# msbA (ATP-dependent lipid A-core flippase) in Pseudomonas putida

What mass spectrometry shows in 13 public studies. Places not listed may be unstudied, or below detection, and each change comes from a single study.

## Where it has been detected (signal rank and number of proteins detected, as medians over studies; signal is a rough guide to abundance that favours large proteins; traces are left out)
• cultured cells  no. 920 of 2000 (13 studies, middle half 870 to 1100)

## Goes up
• Pseudomonas putida KT2440 wild-type strain cultures | acetate vs glucose as carbon source | 2.1-fold (n=3)
• Pseudomonas putida KT2440 engineered strains for isoprenol production | CRISPRi array targeting PP_0368, PP_0528, PP_0751, PP_0815 vs control strain | 2.4-fold (n=3)